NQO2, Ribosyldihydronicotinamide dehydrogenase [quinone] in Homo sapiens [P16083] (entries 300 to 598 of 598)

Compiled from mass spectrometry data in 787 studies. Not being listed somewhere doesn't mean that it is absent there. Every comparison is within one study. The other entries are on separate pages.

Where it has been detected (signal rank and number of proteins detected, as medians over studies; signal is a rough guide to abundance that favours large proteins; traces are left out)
  HEK293T cells: no. 2800 of 5700 (23 studies, middle half 2100 to 3300)
  SK-MEL-147 cells: no. 3300 of 8000 (1 study)
  ChiPS4 cells: no. 2300 of 3900 (1 study)
  SCC61 cells: no. 2200 of 3300 (1 study)
  CD4+CCR6+ T cells: no. 2700 of 5000 (1 study)
  MDA-MB-415 cells: no. 2400 of 4000 (1 study)
  lung tumor: no. 2900 of 5700 (4 studies, 2400 to 4100)
  HGEK-16 gingival keratinocytes (Homo sapiens with Aggregatibacter actinomycetemcomitans): no. 2200 of 3300 (1 study)
  HCCLM3 cells: no. 2900 of 5800 (1 study)
  pancreatic duct-like organoids: no. 2800 of 5200 (2 studies, 1800 to 3700)
  T-ALL cells: no. 3300 of 7500 (1 study)
  HFF-1 cells (Homo sapiens with Monkeypox virus): no. 2100 of 3000 (1 study)
  HGEK-16 gingival keratinocytes: no. 2100 of 3100 (1 study)
  naive pluripotent stem cells: no. 2500 of 4300 (1 study)
  myoblasts: no. 2200 of 3400 (1 study)
  mesangial cells: no. 3200 of 6800 (1 study)
  lung: no. 2200 of 3400 (5 studies, 1500 to 3500)
  skin tumor: no. 3100 of 6500 (1 study)
  spleen: no. 2200 of 3200 (1 study)
  aortic endothelial cells: no. 3000 of 6100 (2 studies, 2100 to 4000)
  SNU-423 cells: no. 3200 of 6600 (1 study)
  peripheral blood leukocytes: no. 2500 of 4100 (1 study)
  myoblasts (Homo sapiens with Zika virus): no. 2300 of 3300 (1 study)
  BT-549 cells: no. 3400 of 7200 (2 studies, 2700 to 4000)
  Ewing sarcoma cells: no. 3400 of 7300 (1 study)
  imBMEP-A cells: no. 2300 of 3500 (1 study)
  lung adenocarcinoma cells: no. 3300 of 7100 (2 studies, 1700 to 5000)
  MM.1S cells: no. 3300 of 6800 (5 studies, 2900 to 4100)
  Kasumi-1 cells: no. 2600 of 4200 (1 study)
  cortical organoids: no. 2800 of 4900 (3 studies, 2700 to 3300)
  hTERT RPE-1 cells: no. 3000 of 5500 (2 studies, 2200 to 3700)
  HEK293 cells: no. 3400 of 7100 (15 studies, middle half 2300 to 4800)
  kidney organoids: no. 2500 of 3800 (2 studies, 2100 to 2900)
  2-cell embryo: no. 3100 of 6100 (1 study)
  endothelial colony forming cells: no. 3700 of 8300 (1 study)
  lung endothelial cells: no. 3700 of 8500 (1 study)
  skull bone marrow: no. 2700 of 4300 (1 study)
  BxPC-3 cells: no. 2300 of 3400 (2 studies, 2300 to 2400)
  bladder cancer cell lines: no. 2800 of 4900 (1 study)
  iPSC-derived dopaminergic neurons: no. 3800 of 8800 (1 study)
  CD4+ CAR-T cells: no. 2900 of 5100 (1 study)
  MFM223 and MDA-MB-231 cells: no. 3400 of 6900 (1 study)
  A-498 cells: no. 3500 of 7400 (1 study)
  keratinocytes: no. 2500 of 3800 (1 study)
  Ewing sarcoma xenograft tumors (Homo sapiens with Mus musculus): no. 3100 of 5600 (1 study)
  A549 cells (Homo sapiens with Severe acute respiratory syndrome coronavirus 2): no. 3000 of 5500 (2 studies, 1700 to 4400)
  dermal microvascular endothelial cells: no. 3300 of 6500 (1 study)
  embryonic stem cells: no. 3700 of 8100 (4 studies, 960 to 5100)
  colon: no. 2900 of 4800 (1 study)
  renal proximal tubular epithelial cells (Homo sapiens with BK polyomavirus): no. 3600 of 7500 (1 study)
  U2OS cells: no. 4000 of 9300 (2 studies, 3100 to 5000)
  BeWo b30 cells: no. 2600 of 4000 (1 study)
  PC-3 cells: no. 3500 of 7200 (6 studies, 1400 to 4900)
  PSN1 cells: no. 3900 of 8900 (1 study)
  CD34+ hematopoietic stem/progenitor cells: no. 3500 of 7000 (1 study)
  SK-N-BE(2) cells: no. 3500 of 6800 (2 studies, 3300 to 3600)
  A549 cells (Homo sapiens with Simian adenovirus Y25 with Severe acute respiratory syndrome coronavirus 2): no. 3400 of 6400 (1 study)
  LX-2 cells: no. 3600 of 7300 (2 studies, 2100 to 5100)
  occipital artery: no. 2700 of 4200 (1 study)
  cancer-associated fibroblasts: no. 3500 of 6700 (2 studies, 3000 to 3900)
  iPSC-derived astrocytes: no. 3500 of 6900 (3 studies, 2500 to 3700)
  DKFZ-BT40 cells: no. 3200 of 5600 (1 study)
  microglia: no. 3600 of 7200 (1 study)
  HAP1 cells: no. 3600 of 7100 (6 studies, 2200 to 4800)
  monocyte-derived mature dendritic cells (Homo sapiens with Human alphaherpesvirus 2): no. 2600 of 3800 (1 study)
  HCT116 cells: no. 3300 of 6000 (18 studies, middle half 2800 to 3500)
  blood outgrowth endothelial cells: no. 3900 of 8300 (1 study)
  HUVEC: no. 4000 of 8900 (2 studies, 3500 to 4600)
  renal proximal tubular epithelial cells: no. 3700 of 7500 (1 study)
  rectal cancer: no. 2700 of 4000 (1 study)
  SK-BR-3 cells: no. 3200 of 5600 (1 study)
  granulosa cells: no. 3100 of 5200 (2 studies, 2500 to 3700)
  AC16 cells: no. 3500 of 6500 (2 studies, 2900 to 4100)
  pelvis bone marrow: no. 3200 of 5500 (1 study)
  WM239A cells: no. 3700 of 7200 (1 study)
  jejunal enterocytes: no. 3400 of 6200 (1 study)
  colon cancer cells: no. 3400 of 6100 (1 study)
  skin organoid epidermis: no. 3700 of 7100 (1 study)
  induced hepatocytes: no. 3400 of 5900 (1 study)
  breast: no. 3400 of 5900 (3 studies, 970 to 3600)
  liver sinusoidal endothelial cells: no. 3600 of 6800 (1 study)
  BT40 cells: no. 3000 of 4600 (1 study)
  THP-1 cells (Homo sapiens with Semliki Forest virus): no. 3100 of 4900 (1 study)
  HEK293T cells (Homo sapiens with Severe acute respiratory syndrome coronavirus 2): no. 3200 of 5200 (1 study)
  cultured cancer cells: no. 4100 of 8300 (1 study)
  293T cells (Homo sapiens with Severe acute respiratory syndrome coronavirus 2): no. 3900 of 7600 (1 study)
  293T cells: no. 3900 of 7600 (1 study)
  bronchial epithelial cells: no. 3000 of 4600 (2 studies, 2400 to 3600)
  kidney tubular epithelial cells: no. 4300 of 9200 (1 study)
  HFF-1 cells (Homo sapiens with Human betaherpesvirus 5): no. 3200 of 5100 (1 study)
  THP-1 macrophages: no. 3400 of 5500 (3 studies, 2700 to 3800)
  ovarian tumor: no. 3900 of 7300 (3 studies, 3800 to 4400)
  colorectal tumor: no. 4500 of 10000 (1 study)
  fibroblasts (Homo sapiens with human cytomegalovirus): no. 3700 of 6600 (1 study)
  TEX cells: no. 3800 of 6800 (1 study)
  Huh7 cells (Homo sapiens with Severe acute respiratory syndrome coronavirus 2): no. 3500 of 5900 (2 studies, 2400 to 4600)
  IMR-90 cells: no. 4200 of 8500 (1 study)
  metastatic pancreatic ductal adenocarcinoma tumor: no. 3900 of 7000 (1 study)
  pericytes (Homo sapiens with Severe acute respiratory syndrome coronavirus 2): no. 3700 of 6500 (1 study)
  HaCaT cells: no. 4400 of 9000 (2 studies, 4200 to 4700)
  cervical squamous cell carcinoma cells: no. 3700 of 6300 (1 study)
  KG-1a cells: no. 3600 of 6000 (1 study)
  K029A cells: no. 3800 of 6600 (1 study)
  UT-7 cells: no. 3600 of 5900 (1 study)
  A375 cells: no. 3700 of 6200 (7 studies, 2600 to 5800)
  pericytes: no. 3800 of 6500 (1 study)
  SH-SY5Y cells: no. 4500 of 8900 (6 studies, 3900 to 5200)
  LNCaP cells: no. 3800 of 6400 (4 studies, 3200 to 4200)
  mesenchymal stem cells: no. 4100 of 7500 (1 study)
  colon organoids: no. 4100 of 7500 (1 study)
  BE(2)-C cells: no. 4200 of 7400 (1 study)
  hepatic stellate cells: no. 3900 of 6400 (1 study)
  pericytes (Homo sapiens with Human immunodeficiency virus 1 with Severe acute respiratory syndrome coronavirus 2): no. 3900 of 6500 (1 study)
  ML-2 cells: no. 3700 of 5800 (1 study)
  HPAF-II cells: no. 3400 of 4900 (1 study)
  U-87 MG cells: no. 4400 of 7900 (2 studies, 2900 to 5800)
  OV231 cells: no. 4200 of 7200 (1 study)
  trophectoderm-like cells: no. 4600 of 8600 (1 study)
  THP-1 macrophages (Homo sapiens with Vaccinia virus): no. 4200 of 7200 (1 study)
  MCF10A cells: no. 4200 of 7200 (3 studies, 3900 to 4300)
  Hep3B2.1-7 cells: no. 4000 of 6600 (1 study)
  placenta barrier model: no. 4200 of 7000 (1 study)
  medulloblastoma tumor: no. 4600 of 8300 (1 study)
  LP-1 cells: no. 4500 of 8100 (1 study)
  memory T cells: no. 3700 of 5500 (1 study)
  vertebra bone marrow: no. 3700 of 5400 (1 study)
  HT-1080 cells: no. 4600 of 8200 (3 studies, 3300 to 5700)
  OCI-AML5 cells: no. 3900 of 5900 (1 study)
  bronchial epithelial cells (Homo sapiens with Severe acute respiratory syndrome coronavirus 2): no. 3800 of 5400 (1 study)
  bronchial epithelial cells (Homo sapiens with Severe acute respiratory syndrome-related coronavirus): no. 3800 of 5400 (1 study)
  LM2 cells: no. 4400 of 7400 (1 study)
  Hs 578T cells: no. 3800 of 5500 (1 study)
  hESC-derived organoids: no. 4300 of 7200 (1 study)
  SUM159PT cells: no. 3800 of 5600 (1 study)
  medulloblastoma: no. 4500 of 7700 (2 studies, 4500 to 4600)
  iPSC-derived neuronal cells: no. 4600 of 7600 (1 study)
  SW1990 cells: no. 4400 of 7000 (1 study)
  cancer cell lines: no. 4500 of 7300 (1 study)
  HFFF-TERT fibroblasts (Homo sapiens with human cytomegalovirus): no. 4600 of 7300 (1 study)
  OPM-2 cells: no. 4900 of 8100 (1 study)
  U937 cells: no. 4600 of 7300 (1 study)
  iPSC-derived neural cells: no. 5000 of 8300 (1 study)
  TT cells: no. 4900 of 8100 (1 study)
  Huh7 cells: no. 4600 of 7200 (5 studies, 1200 to 5400)
  OCI-Ly1 cells: no. 4900 of 7900 (1 study)
  Merkel cell carcinoma xenograft tumor (Homo sapiens with Mus musculus): no. 5800 of 11000 (1 study)
  iPSC-derived endothelial cells: no. 4600 of 6700 (1 study)
  1BR3-hTERT cells: no. 4900 of 7400 (1 study)
  induced neurons: no. 5000 of 7600 (3 studies, 1000 to 5300)
  thoracic aorta: no. 4800 of 6800 (1 study)
  NCI-H660 cells: no. 5700 of 9500 (1 study)
  gastric cancer cell lines: no. 5100 of 7500 (1 study)
  MCF-7 cells: no. 5300 of 8000 (6 studies, 3600 to 5800)
  MEL202 R625G-DEG cells: no. 5400 of 7900 (1 study)
  KCNR cells: no. 5700 of 8700 (1 study)
  NCI-H929 cells: no. 5700 of 8500 (1 study)
  JJN-3 cells: no. 5700 of 8400 (1 study)
  ARPE-19 cells: no. 5700 of 8300 (1 study)
  SNU-C5 cells (Homo sapiens with Escherichia coli): no. 6200 of 9100 (1 study)

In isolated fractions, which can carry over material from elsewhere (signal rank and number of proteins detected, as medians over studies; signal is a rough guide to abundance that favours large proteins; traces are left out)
  neutrophils, cytosol: no. 230 of 1500 (1 study)
  blood serum, depleted of abundant proteins: no. 250 of 1200 (1 study)
  LS1034 cells, culture medium: no. 580 of 5700 (1 study)
  retina, lysis buffer extract: no. 520 of 4400 (1 study)
  primary hepatocytes, culture medium: no. 250 of 870 (1 study)
  angular gyrus, sarkosyl-insoluble fraction: no. 590 of 4000 (1 study)
  MDA-MB-231 cells, cytosol: no. 690 of 4200 (1 study)
  COLO 205 cells, culture medium: no. 580 of 2200 (1 study)
  liver, RIPA-soluble fraction: no. 610 of 2200 (1 study)
  blood plasma, depleted of abundant proteins: no. 770 of 2600 (2 studies, 650 to 900)
  hippocampus, lysis buffer extract: no. 1200 of 4300 (1 study)
  SW480 cells, culture medium: no. 1300 of 5100 (1 study)
  lung cancer cell lines, culture medium: no. 1200 of 4100 (1 study)
  K562 cells, NP-40-soluble fraction: no. 1600 of 5400 (1 study)

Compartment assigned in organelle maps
  cytosol: HEK293 cells, SGBS adipocytes, SGBS preadipocytes
  cytoplasm: liver

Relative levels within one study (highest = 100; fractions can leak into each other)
  kidney cancer cell lines 100, autonomic ganglia cancer cell lines 92, skin cancer cell lines 71, bone cancer cell lines 67, down to esophagus cancer cell lines 23
  MDA-MB-157 cells 100, SUM149PT cells 90, HCC1419 cells 83, HCC38 cells 80, down to BT-20 cells 34
  MDA-MB-231 cells 100, MDA-MB-468 cells 94, MDA-MB-453 cells 75, BT-549 cells 74, down to HCC1937 cells 36
  hepatocytes 100, Kupffer cells 8, liver sinusoidal endothelial cells 5, hepatic stellate cells 4
  G-361 cells 100, SH-4 cells 62, A375 cells 38, SK-MEL-1 cells 14, down to SK-MEL-3 cells 8
  RPMI-8402 cells 100, CCRF-CEM cells 56, CCRF-HSB-2 cells 54, Jurkat cells 51, down to NALM-6 cells 10
  embryonic stem cells 100, foreskin fibroblasts 15
  Jurkat cells 100, SK-N-AS cells 88, HEK293T cells 59, CAL-33 cells 49
  white adipose tissue 100, adipocytes 87, stromal vascular fraction 41
  RPE1 cells 100, HEK293T cells 98, HCT116 cells 65, U2OS cells 21
  PLC/PRF/5 cells 100, HuH-1 cells 30, SNU-387 cells 15, PH5CH hepatocytes 10, down to Huh7 cells 1
  K562 cells 100, SK-MEL-2 cells 48, NCI-H2030 cells 46, Jurkat cells 27, down to MCF7 cells 9
  lung cancer cell lines culture medium 100, cancer-associated fibroblasts culture medium 61, colorectal cancer cell lines culture medium 49, pancreatic cancer cell lines culture medium 45
  MIA PaCa-2 cells 100, PANC-1 cells 52, SW1990 cells 17, Panc 10.05 cells 15, down to AsPC-1 cells 8
  K562 cells 100, RKO cells 52, GAMG cells 19, HepG2 cells 16, down to HEK293 cells 1
  PLC/PRF/5 cells 100, HuH-1 cells 30, SNU-387 cells 15, PH5CH-LTm cells 10, down to Huh7 cells 1
  NCI-H1437 cells culture medium 100, NCI-H23 cells culture medium 35, NCI-H1975 cells culture medium 12
  SK-OV-3 cells 100, A2780 cells 54, IGROV1 cells 40, KURAMOCHI cells 27
  fractions of neural stem cells: cytosol 100, whole 88, nucleus 25
  K562 cells 100, NOMO-1 cells 20, MOLM-16 cells 11

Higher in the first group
  covalent PIN1 inhibitor CL41 vs DMSO — cultured human cells — 1.7x (n=2)
  covalent PIN1 inhibitor CL71 vs DMSO — cultured human cells — 1.6x (n=2)
  covalent PIN1 inhibitor CL74 vs DMSO — cultured human cells — 1.6x (n=2)
  LIN28B siRNA vs non-targeting control siRNA — human Daoy medulloblastoma cells — 1.8x (n=3)
  conversion into adipocyte-like cells vs non-converted fibroblasts — normal human dermal fibroblasts cultured in vitro — 2.5x (n=6)
  90 days of differentiation vs undifferentiated stem cells — human neocortex-derived neuroepithelial stem cell cultures — 1.8x (n=3)
  120 days of differentiation vs undifferentiated stem cells — human neocortex-derived neuroepithelial stem cell cultures — 2x (n=2)
  rosiglitazone vs solvent control — adipocytes differentiated in culture from stromal vascular fraction cells of human subcutaneous adipose tissue — 2.8x (n=7)
  orthochromatic stage vs polychromatophilic stage — FACS-sorted erythroid cells from in vitro differentiation of human CD34+ hematopoietic stem and progenitor cells — 1.5x (n=4)
  5 µM FRB44 vs untreated — patient-derived GNS166 glioma stem cells cultured as adherent neural stem cell cultures — 1.7x (n=4)
  5 µM FRB56 vs untreated — patient-derived GNS166 glioma stem cells cultured as adherent neural stem cell cultures — 1.8x (n=4)
  gefitinib-resistant HCC827/GR vs parental HCC827 — human HCC827 lung adenocarcinoma cells — 4.3x (n=3)
  day 40 neurons vs undifferentiated iPSCs — human iPSC-derived NGN2-induced glial-free excitatory neurons (igNeurons) differentiated from iPSCs — 1.7x (n=3)
  HSP90beta knockout vs empty vector — human K562 cells — 1.8x (n=5)
  palbociclib (7 days) vs DMSO, in serum-containing medium — human MDA-MB-231 breast cancer cells — 1.4x (n=2)
  palbociclib (7 days) vs DMSO, serum-free medium for the last 24 h — human MDA-MB-231 breast cancer cells — 1.3x (n=3)
  TR-57 (150 nM, 48 h) vs DMSO vehicle — human MDA-MB-231 triple-negative breast cancer cells — 1.5x (n=11)
  radioresistant vs parental (radiosensitive) — human MDA-MB-231 triple-negative breast cancer cells — 2x (n=3)
  E14 (1 µM, 18 h) vs DMSO — human MM.1S multiple myeloma cells — 1.8x (n=4)
  3 nM carfilzomib (16 h) vs DMSO — human OPM2 multiple myeloma cells — 1.6x (n=3)
  RMC-7977 (168 h) vs DMSO — human PANC-1 pancreatic cancer cells — 2.2x (n=3)
  day 8 vs day 0 of neuronal induction, 2D culture — human ReNcell neural stem cells differentiated into neurons — 1.7x (n=2)
  day 18 vs day 0 of neuronal induction, 2D culture — human ReNcell neural stem cells differentiated into neurons — 1.9x (n=2)
  CTCF degradation by IAA (24 h) vs untreated — human SEM B-cell acute lymphoblastic leukemia cells carrying an auxin-inducible degron on CTCF — 1.5x (n=3)
  CTCF degradation by IAA (48 h) vs untreated — human SEM B-cell acute lymphoblastic leukemia cells carrying an auxin-inducible degron on CTCF — 1.4x (n=3)
  rosiglitazone vs DMSO (8 days) — in vitro differentiated human SGBS adipocytes — 1.6x (n=3)
  differentiated vs undifferentiated, wild type — human SH-SY5Y neuroblastoma cells — 2.2x (n=3)
  heterozygous USP7 knockout vs wild type, undifferentiated — human SH-SY5Y neuroblastoma cells — 4x (n=3)
  heterozygous USP7 knockout vs wild type, differentiated — human SH-SY5Y neuroblastoma cells — 1.5x (n=3)
  retinoic acid then retinoic acid plus TPA in 3% FBS for 6 days vs undifferentiated — human SH-SY5Y neuroblastoma cells — 1.9x (n=3)
  early-onset Alzheimer's disease vs age-matched cognitively unimpaired younger controls — post-mortem middle temporal lobe grey matter from human donors — 2.3x (n=11)

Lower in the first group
  ITM2B knockdown vs control — migrasomes purified from human 786-O renal carcinoma cells — 1.6x (n=3)
  CR-1-31-B (10 nM, 36 h) vs DMSO — human A375 melanoma cells — 1.8x (n=4)
  triple-negative breast tumor vs matched adjacent non-tumor tissue — surgically resected breast tissue from patients with triple-negative breast cancer — 1.6x (n=9)
  cortical organoids (IDMA medium) vs undifferentiated iPSCs — 10-week cortical organoids differentiated from human induced pluripotent stem cells vs human induced pluripotent stem cells (UCLiOO017-A-1 line) — 2.9x (n=3)
  cortical organoids (BrainPhys medium) vs undifferentiated iPSCs — 10-week cortical organoids differentiated from human induced pluripotent stem cells vs human induced pluripotent stem cells (UCLiOO017-A-1 line) — 3.3x (n=3)
  embryoid bodies vs iPSCs — embryoid bodies differentiated from human hi12 iPSCs vs human hi12 induced pluripotent stem cells — 1.5x (n=3)
  embryoid body differentiation vs undifferentiated stem cells — embryoid bodies differentiated from human H9 embryonic stem cells vs human H9 embryonic stem cells — 1.4x (n=3)
  embryoid body differentiation vs undifferentiated stem cells — embryoid bodies differentiated from human HS980 embryonic stem cells vs human HS980 embryonic stem cells — 1.3x (n=3)
  hypoxia (1% O2, 1 week) vs normoxia (21% O2) — human HEK293 wild-type cells — 1.5x (n=3)
  serum-free substitute vs fetal bovine serum at seeding, 1 week culture — 3D spheroids of primary human hepatocytes — 1.6x (n=4)
  HCMV infection (72 h) vs mock, in wild-type cells — human HFF-1 foreskin fibroblasts — 1.7x (n=4)
  day 1 vs day 0 of neuronal differentiation — H9 human embryonic stem cells differentiating into induced neurons by NGN2 induction — 1.4x (n=2)
  day 2 vs day 0 of neuronal differentiation — H9 human embryonic stem cells differentiating into induced neurons by NGN2 induction — 1.7x (n=2)
  day 4 vs day 0 of neuronal differentiation — H9 human embryonic stem cells differentiating into induced neurons by NGN2 induction — 2.3x (n=2)
  day 6 vs day 0 of neuronal differentiation — H9 human embryonic stem cells differentiating into induced neurons by NGN2 induction — 2.9x (n=2); this study has 3 more such comparisons
  day 7 of neuronal induction vs undifferentiated iPSCs — human iPSC-derived cells carrying doxycycline-inducible NGN2, cultured feeder-free — 2.3x (n=3)
  day 14 of neuronal induction vs undifferentiated iPSCs — human iPSC-derived cells carrying doxycycline-inducible NGN2, cultured feeder-free — 2x (n=3)
  lesional psoriasis skin vs healthy control skin — laser-microdissected inner epidermis (excluding stratum corneum) of human skin biopsies — 1.5x (n=8)
  day 60 vs day 5 of maturation, wild type — human iPSC-derived cardiomyocytes — 16x (n=3)
  day 60 vs day 5 of maturation, cTnC D65A mutant — human iPSC-derived cardiomyocytes — 3.9x (n=3)
  day 17 of differentiation vs day 0 — human induced pluripotent stem cells differentiated into keratinocytes in culture — 2.6x (n=5)
  day 3 of neuronal differentiation vs undifferentiated iPSCs — human KOLF2.1J iPSCs differentiated into neurons in culture — 1.5x (n=5)
  day 7 of neuronal differentiation vs undifferentiated iPSCs — human KOLF2.1J iPSCs differentiated into neurons in culture — 3x (n=5)
  day 10 of neuronal differentiation vs undifferentiated iPSCs — human KOLF2.1J iPSCs differentiated into neurons in culture — 2.2x (n=5)
  day 14 of neuronal differentiation vs undifferentiated iPSCs — human KOLF2.1J iPSCs differentiated into neurons in culture — 2.1x (n=5); this study has 2 more such comparisons
  day 5 vs day 0 of doxycycline-induced NGN3 differentiation — human NGN3-inducible iPSC-derived neurons (NGN3m line) differentiated in culture — 4.3x (n=3)
  day 5 vs day 3 of doxycycline-induced NGN3 differentiation — human NGN3-inducible iPSC-derived neurons (NGN3m line) differentiated in culture — 2.9x (n=3)
  day 7 of differentiation vs day 0 iPSCs — human Ff-I01 iPSCs differentiated into hepatocyte-like cells in 2D culture — 2x (n=3)
  day 9 of differentiation vs day 0 iPSCs — human Ff-I01 iPSCs differentiated into hepatocyte-like cells in 2D culture — 1.9x (n=3)
  day 11 of differentiation vs day 0 iPSCs — human Ff-I01 iPSCs differentiated into hepatocyte-like cells in 2D culture — 1.9x (n=3)
  day 13 of differentiation vs day 0 iPSCs — human Ff-I01 iPSCs differentiated into hepatocyte-like cells in 2D culture — 1.5x (n=3); this study has 2 more such comparisons
  chronic BRAF-inhibitor resistant vs parental, both DMSO-treated — human K029A melanoma cells — 1.6x (n=3)
  imatinib-resistant ImR vs parental K562, both drug-free — human K562 chronic myeloid leukemia cells and their imatinib-resistant derivative ImR — 1.7x (n=4)
  chromophobe renal cell carcinoma tumour vs adjacent healthy kidney tissue — adjacent non-tumour kidney tissue from patients with chromophobe renal cell carcinoma — 7.2x (n=10)
  T-cell-mediated rejection vs stable graft function control — formalin-fixed paraffin-embedded kidney transplant biopsies from patients — 3x (n=5, technical repeats)
  diabetic kidney disease vs non-diseased kidney — formalin-fixed paraffin-embedded kidney explant tissue from humans — 1.6x (n=5)
  hepatocellular carcinoma tumor vs adjacent non-tumor tissue — liver tissue from patients with hepatocellular carcinoma — 4.1x (n=124)
  hepatocellular carcinoma tumor vs matched adjacent non-tumor tissue — liver tissue of hepatocellular carcinoma patients — 2.7x (n=8)
  lymphocyte-rich hepatocellular carcinoma vs adjacent normal tissue — formalin-fixed paraffin-embedded liver tissue from patients with hepatocellular carcinoma — 2.9x (n=13)
  hepatocellular carcinoma tumor vs adjacent non-tumorous liver — immune cell-depleted cell pellets (tumor, hepatocyte and stromal cells) from liver tissue of patients with hepatocellular carcinoma — 3x (n=29)
  LNCaP prostate cancer cells vs benign RWPE-1 cells, both in MEM — human LNCaP prostate cancer cells vs human RWPE-1 benign prostate epithelial cells — 1.9x (n=3)
  idiopathic pulmonary fibrosis vs control — lung tissue biopsies from adult patients — 1.8x (n=11)
  tamoxifen-resistant (TAMR) vs parental, both serum-starved and unstimulated — human MCF7 breast cancer cells — 1.6x (n=3)
  day 21 neural stem cells vs day 0 iPSCs — 3D neural stem cell spheroids derived from human SBAD2 iPSCs by neural induction vs human SBAD2 induced pluripotent stem cells — quantified only in hiPSC D0 (n=5)
  pancreatic ductal adenocarcinoma vs normal — formalin-fixed paraffin-embedded pancreas tissue from people — 3.1x (n=9)
  PC3 prostate cancer cells vs benign RWPE-1 cells, both in MEM — human PC3 prostate cancer cells vs human RWPE-1 benign prostate epithelial cells — 1.9x (n=3)
  2 days after wounding vs 1 day after wounding — full-thickness skin biopsies from leg wounds of healthy older adults — 1.4x (n=14)
  7 days after wounding vs 1 day after wounding — full-thickness skin biopsies from leg wounds of healthy older adults — 2x (n=14)
  temozolomide for 6 days vs untreated — human U251 glioblastoma cells under continuous temozolomide treatment — 1.7x (n=5)
  CKD stage 5 vs CKD stage 1 — urine of adult people — 2.7x (n=9)

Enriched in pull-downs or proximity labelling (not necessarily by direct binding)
  PPP1CB-ALK pull-down vs empty vector pull-down — affinity purifications from immortalized normal human astrocytes — 2.9x (n=3)

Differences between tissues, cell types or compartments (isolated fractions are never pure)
  primary adipocytes vs stromal vascular fraction — Homo sapiens — 2.1x higher (n=7)
  density fraction 4 (endo-lysosomal-enriched EVs) vs fraction 1 (plasma membrane-enriched EVs) — extracellular vesicles isolated by density gradient from postmortem brain tissue of individuals with Alzheimer's disease — 2.7x lower (n=8)
  density fraction 7 (mitochondria-enriched EVs) vs fraction 4 (endo-lysosomal-enriched EVs) — extracellular vesicles isolated by density gradient from postmortem brain tissue of individuals with Alzheimer's disease — 1.7x lower (n=8)
  density fraction 8 vs fraction 1 — extracellular vesicles isolated by density gradient from postmortem brain tissue of individuals with Alzheimer's disease — 6x lower (n=5)
  nucleus vs cytosol, resting cells — Homo sapiens CD4+ T cells — 6x lower (n=3)
  membrane/organelle fraction vs cytosol, resting cells — Homo sapiens CD4+ T cells — 3.4x lower (n=3)
  isolated cerebral vessels vs bulk cortical tissue — cortical brain tissue of healthy adult humans — 6.5x lower (n=4)
  embryonic stem cells vs foreskin fibroblasts — Homo sapiens — 6.8x higher (n=3)
  fibroblastic foci vs IPF alveoli — laser-capture microdissected formalin-fixed lung tissue from humans — 4.6x lower (n=12)
  foreskin fibroblasts vs HS980 embryonic stem cells — Homo sapiens — 1.5x lower (n=3)
  HCT116 vs HCT15 cells, both with BSA vehicle — Homo sapiens — 2x lower (n=6)
  nuclear fraction vs cytoplasmic fraction — Homo sapiens HEK293F cells — quantified only in cytoplasm input (n=4)
  microsomes vs cell lysate — human HEK293T cells expressing cleavable epitope-tagged REEP5 — 1.7x lower (n=3)
  hepatic stellate cells vs hepatocytes — Homo sapiens — 20x lower (n=3)
  HUVECs vs iPSCs — Homo sapiens — 2.4x lower (n=3)
  KURAMOCHI vs CAOV3 cells — Homo sapiens — 3.4x lower (n=6)
  liver sinusoidal endothelial cells vs hepatocytes — Homo sapiens — 18x lower (n=3)
  nucleus vs whole cell input — human neural stem cells — 2.6x lower (n=4)
  nucleus vs cytosol — human neural stem cells — 3.5x lower (n=4)
  PC3 vs 22RV1 cells, both vehicle controls in full medium — Homo sapiens — 8x lower (n=2)
  RKO cells vs iPSCs — Homo sapiens — 1.5x higher (n=3)
  whole adipose tissue vs stromal vascular fraction — Homo sapiens — 2.4x higher (n=7)